Neuralized-like protein 4 (NEURL4), Homo sapiens

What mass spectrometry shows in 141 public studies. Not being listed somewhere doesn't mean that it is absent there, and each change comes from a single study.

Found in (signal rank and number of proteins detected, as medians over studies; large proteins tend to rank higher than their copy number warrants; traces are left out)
• vertebra bone marrow	#1300 of 5400 (1 study)
• prostate cancer organoids	#1700 of 7100 (1 study)
• D283 Med cells	#2400 of 9600 (1 study)
• pelvis bone marrow	#1800 of 5500 (1 study)
• cultured cancer cells	#2500 of 8300 (1 study)
• pelvis	#2100 of 5400 (1 study)
• A2780 cells	#2700 of 7300 (1 study)
• prostate cancer cells	#3100 of 9600 (1 study)
• endothelial colony forming cells	#2900 of 8300 (1 study)
• microglia	#2900 of 7200 (1 study)
• KBM-7 cells	#3000 of 7500 (1 study)
• SaOS-2 cells	#3000 of 7000 (1 study)
• cancer cell lines	#3200 of 7300 (1 study)
• NALM-6 cells	#3500 of 8100 (1 study)
• RC-K8 cells	#3500 of 7800 (1 study)
• ChiPS4 cells	#2500 of 3900 (1 study)
• SH-SY5Y cells	#3700 of 8700 (3 studies, 3600 to 4900)
• RKO cells	#3400 of 7300 (3 studies, 2700 to 4200)
• SK-MEL-28 cells	#4200 of 11000 (1 study)
• OCI-Ly1 cells	#3600 of 7900 (1 study)
• HFFF-TERT fibroblasts (Homo sapiens with Human betaherpesvirus 5)	#3600 of 7800 (1 study)
• colon organoids	#3500 of 7500 (1 study)
• SW480 cells	#3900 of 8800 (2 studies, 3700 to 4000)
• Ramos cells	#3500 of 6800 (1 study)
• K562 cells	#3900 of 8100 (5 studies, 1400 to 4700)
• heart left ventricle	#3200 of 5500 (1 study)
• NCI-H929 cells	#4000 of 8500 (1 study)
• blastocyst	#3300 of 5800 (1 study)
• vertebra	#3400 of 5700 (1 study)
• liver spheroids	#3500 of 5900 (1 study)
• cholangiocytes	#3900 of 7500 (1 study)
• prefrontal cortex	#4200 of 8500 (1 study)
• embryoid bodies	#4600 of 9500 (1 study)
• Mast97 cells	#4400 of 8700 (1 study)
• MAST109 cells	#4400 of 8700 (1 study)
• HEK293 cells	#4200 of 7900 (14 studies, middle half 3800 to 4800)
• BT-20 cells	#4200 of 8100 (1 study)
• A673 cells	#3800 of 6300 (1 study)
• SK-MEL-147 cells	#4300 of 8000 (1 study)
• induced neurons	#4300 of 7600 (3 studies, 4200 to 5600)
• KCNR cells	#4600 of 8700 (1 study)
• MM.1S cells	#4500 of 8300 (1 study)
• HFFF2 cells (Homo sapiens with Human betaherpesvirus 5)	#4100 of 6800 (1 study)
• HCT116 cells	#4500 of 7800 (7 studies, 3800 to 5400)
• SK-MEL-2 cells	#4500 of 8000 (1 study)
• foreskin fibroblasts	#4800 of 9000 (1 study)
• MCF7 cells	#4500 of 7800 (5 studies, 4000 to 5700)
• NCI-H1975 cells	#4600 of 7900 (1 study)
• embryonic stem cells	#4900 of 9000 (1 study)
• mesenchymal stem cells	#4100 of 6300 (1 study)
• MD55A3 cells	#4600 of 7700 (1 study)
• HT-1080 cells	#4900 of 8500 (2 studies, 4800 to 4900)
• BLM cells	#4600 of 7700 (1 study)
• HEK293T cells	#4600 of 7500 (10 studies, middle half 2900 to 5200)
• A375 cells	#5000 of 9000 (1 study)
• HMC3 cells	#4800 of 8200 (1 study)
• JJN-3 cells	#4900 of 8400 (1 study)
• WM239A cells	#4500 of 7200 (1 study)
• fibroblasts	#4600 of 7300 (1 study)
• proximal tubular epithelial cells	#4300 of 6400 (1 study)
• HepG2 cells	#4900 of 8200 (1 study)
• Jurkat cells	#4700 of 7500 (1 study)
• MIA PaCa-2 cells	#4400 of 6500 (2 studies, 4000 to 4800)
• NCI-H2030 cells	#4800 of 7900 (1 study)
• 1321N1 cells	#5700 of 11000 (1 study)
• MDA-MB-231 cells	#4800 of 7700 (3 studies, 1600 to 6200)
• Flp-In 293 cells	#4800 of 7700 (1 study)
• induced pluripotent stem cells	#4900 of 7900 (8 studies, middle half 4000 to 5300)
• MelJuSo cells	#4500 of 6700 (1 study)
• A431 cells	#4900 of 8000 (2 studies, 4500 to 5300)
• LM2 cells	#4800 of 7400 (1 study)
• fibroblasts (Homo sapiens with Murine respirovirus)	#4700 of 7300 (1 study)
• A549 cells	#4600 of 6900 (3 studies, 2200 to 4900)
• kidney tubular epithelial cells	#5400 of 9200 (1 study)
• HFFF2 cells	#4600 of 6700 (1 study)
• Flp-In T-REx 293 cells	#5100 of 8300 (1 study)
• TIG-3 cells	#4700 of 6700 (1 study)
• KM12C cells	#4700 of 6800 (1 study)
• HaCaT cells	#5200 of 8400 (1 study)
• MDA-MB-468 cells	#6000 of 11000 (1 study)
• RD cells	#5100 of 7700 (2 studies, 3200 to 7100)
• U2OS cells	#5100 of 7700 (2 studies, 4500 to 5800)
• iPSC-derived neural cells	#5400 of 8300 (1 study)
• MEL202 R625G-DEG cells	#5300 of 7900 (1 study)
• HAP1 cells	#5300 of 7900 (2 studies, 5000 to 5700)
• LPS141 cells	#5500 of 8200 (1 study)
• iPSC-derived neurons	#5500 of 8200 (2 studies, 5400 to 5600)
• trophectoderm-like cells	#5700 of 8600 (1 study)
• SEM cells	#5600 of 8100 (1 study)
• COR-L24 cells	#5700 of 8500 (1 study)
• TT cells	#5600 of 8100 (1 study)
• T-REx-293 cells	#5900 of 8900 (1 study)
• PC-3 cells	#6000 of 9000 (1 study)
• lymphoma cell lines	#6300 of 9100 (1 study)
• Merkel cell carcinoma xenograft tumor (Homo sapiens with Mus musculus)	#7300 of 11000 (1 study)
• LS180 cells	#7600 of 11000 (1 study)

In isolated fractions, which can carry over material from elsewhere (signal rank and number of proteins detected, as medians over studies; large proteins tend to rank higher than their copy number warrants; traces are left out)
• A549 cells, early endosomes (Homo sapiens with Influenza A virus)	#610 of 7400 (1 study)
• HEK293 cells, polysome fractions 11-20	#410 of 2300 (1 study)
• A549 cells, late endosomes (Homo sapiens with Influenza A virus)	#750 of 7200 (1 study)
• HEK293T cells, SEC61b-positive ER membrane vesicles	#390 of 1700 (1 study)
• HEK293T cells, REEP5-positive ER membrane vesicles	#640 of 3700 (1 study)
• HEK293T cells, microsomes	#1600 of 6400 (1 study)

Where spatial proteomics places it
• Golgi apparatus, including endosome and lysosome (UniProt gives cytoplasm and cytoskeleton)	HCC827 cells, MCF7 cells, NCI-H322 cells, U251 cells
• cytosol	SGBS adipocytes, SGBS preadipocytes

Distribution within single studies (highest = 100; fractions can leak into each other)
• RKO cells 100, induced pluripotent stem cells 74, HT-29 cells 27
• pelvis 100, vertebra 59, skull 40
• fractions of HEK293T cells: REEP5-positive ER membrane vesicles 100, microsomes 42, whole 14
• fractions of HEK293T cells: SEC61b-positive ER membrane vesicles 100, microsomes 53, whole 15

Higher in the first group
• differentiated epithelial cells of human colon organoids grown in vitro vs stem cells of human colon organoids grown in vitro; differentiated cells vs stem cells: 2.4× (n=3)
• human Huh7 hepatoma cells; MERS-CoV infection (24 h) vs mock: 1.4× (n=3)
• human iPSC-derived cells carrying doxycycline-inducible NGN2, cultured feeder-free; day 7 of neuronal induction vs undifferentiated iPSCs: 1.9× (n=3)
• human iPSC-derived cells carrying doxycycline-inducible NGN2, cultured feeder-free; day 14 of neuronal induction vs undifferentiated iPSCs: 2× (n=3)
• human K029A melanoma cells; chronic BRAF-inhibitor resistant vs parental, both DMSO-treated: 1.6× (n=3)
• immortalized human KM155C25 skeletal muscle satellite cells; differentiation day 3 (72 h) vs proliferating myoblasts (day -1): 1.4× (n=3)
• immortalized human KM155C25 skeletal muscle satellite cells; differentiation day 4 (96 h) vs proliferating myoblasts (day -1): 1.5× (n=3)
• human PC3 prostate cancer cells vs human RWPE-1 benign prostate epithelial cells; PC3 prostate cancer cells vs benign RWPE-1 cells, both in MEM: quantified only in PC3 (n=3)

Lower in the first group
• human ASC/TERT1 adipose-derived mesenchymal stem cells carrying a control shRNA vector; osteogenic induction for 14 days vs growth medium (day 0), control shRNA cells: 2.1× (n=3)
• 10-week cortical organoids differentiated from human induced pluripotent stem cells vs human induced pluripotent stem cells (UCLiOO017-A-1 line); cortical organoids (IDMA medium) vs undifferentiated iPSCs: quantified only in iPSC (n=3)
• FACS-sorted erythroid cells from in vitro differentiation of human CD34+ hematopoietic stem and progenitor cells; orthochromatic stage vs polychromatophilic stage: 1.7× (n=4)
• human HCT-116 colon cancer cells; CB039 (24 h) vs DMSO: 1.8× (n=4)
• induced hepatocytes differentiated from human iPSCs in culture vs human induced pluripotent stem cells; induced hepatocytes vs iPSCs, both control: 2.4× (n=5)
• H9 human embryonic stem cells differentiating into induced neurons by NGN2 induction; day 4 vs day 0 of neuronal differentiation: 1.6× (n=2)
• H9 human embryonic stem cells differentiating into induced neurons by NGN2 induction; day 6 vs day 0 of neuronal differentiation: 1.5× (n=2)
• H9 human embryonic stem cells differentiating into induced neurons by NGN2 induction; day 8 vs day 0 of neuronal differentiation: 1.4× (n=2)
• human iPSC-derived endothelial cells vs human induced pluripotent stem cells; iPSC-derived endothelial cells (day 21) vs undifferentiated iPSCs: 4.8× (n=3)
• human UM-Chor1 chordoma cells expressing Cas9; TBXT-inhibiting DARPin D4 vs control DARPin E3_5, both with IGFBP3 knockout: 1.8× (n=3)

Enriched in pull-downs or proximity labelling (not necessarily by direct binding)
• streptavidin pull-downs from human HCT116 cells; RPN11-tag pull-down vs untagged wild-type control, both crosslinked: 4.1× (n=2)
• streptavidin pull-downs from human HCT116 cells; RPN11-biotin pull-down vs untagged wild-type control, not crosslinked: quantified only in RPN11 bait (n=2)
• GFP-Trap pull-downs from doxycycline-induced human Flp-In T-REx 293 cells; GFP-FIP200 pull-down vs GFP alone, complete medium: 7.1× (n=3)
• GFP-Trap pull-downs from doxycycline-induced human Flp-In T-REx 293 cells; GFP-FIP200 pull-down vs GFP alone, EBSS starvation for 2 h: 14× (n=3)
• anti-HA pull-downs from human HEK293 cells; P44L HA-N-MYC pull-down vs control pull-down: 2.3× (n=2)
• anti-GFP pull-downs from whole cell lysates of human HEK293 cells; STIM1-GFP pull-down vs GFP alone: quantified only in WCL STIM1-GFP (n=3)
• pull-downs from the cytoplasmic fraction of DSP-crosslinked human HEK293-F cells; anti-CCT3 IP vs mock IgG IP, cytoplasmic fraction: quantified only in cytoplasm CCT3 (n=4)
• Strep-Tactin pull-downs from human HEK293T whole cell extract; Strep-tagged ubiquitin pull-down vs empty beads: 34× (n=3)
• anti-FLAG pull-downs from human HEK293T cells; FLAG-USP19 pull-down vs FLAG-MXRA8 pull-down: 23× (n=4)
• Strep-Tactin XT pull-downs from human HEK293T cell lysate; E6AP-Ub conjugate pull-down vs ubiquitin bait pull-down: quantified only in E6AP-Ub bait (n=3)
• streptavidin pull-downs with biotinylated monobodies from human K562 cell lysate; AS25 monobody pull-down vs HA4 Y87A control monobody pull-down: quantified only in AS25 (n=3)
• StrepTactin pull-downs from in vitro translation reactions in rabbit reticulocyte lysate; TwinStrep-CCT7 pull-down vs mock translation: quantified only in CCT7 bait (n=3)
• StrepTactin pull-downs from in vitro translation reactions in rabbit reticulocyte lysate; TwinStrep-CCT7 vs 3xFLAG-CCT7, StrepTactin pull-downs: quantified only in CCT7 bait (n=3)
• APEX2 proximity-labelling streptavidin pull-downs from human U2OS Flp-In T-REx cells expressing mitochondria-anchored FRB-FIS1; APEX2-ULK1-K46I vs APEX2 alone, both tethered to mitochondria: 3.1× (n=3)

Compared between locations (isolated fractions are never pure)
• human HEK293T cells expressing cleavable epitope-tagged REEP5; microsomes vs cell lysate: 2.8× higher (n=3)
• human HEK293T cells expressing cleavable epitope-tagged SEC61b; microsomes vs cell lysate: 3.2× higher (n=3)
• Homo sapiens; HT-29 cells vs iPSCs: 2.7× lower (n=3)
• Homo sapiens; RKO cells vs iPSCs: 1.3× higher (n=3)
• Homo sapiens; skull vs pelvis: 2.5× lower (n=15)

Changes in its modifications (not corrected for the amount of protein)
• S502 phosphorylation (Q96JN8): human pluripotent stem cells differentiating into cerebral organoids; 4 days vs 0 min of differentiation: 1.4× lower (n=4)
• S907 phosphorylation (Q96JN8): human HCT116 cells; Salmonella infection (2 h) vs uninfected: 1.5× higher (n=3)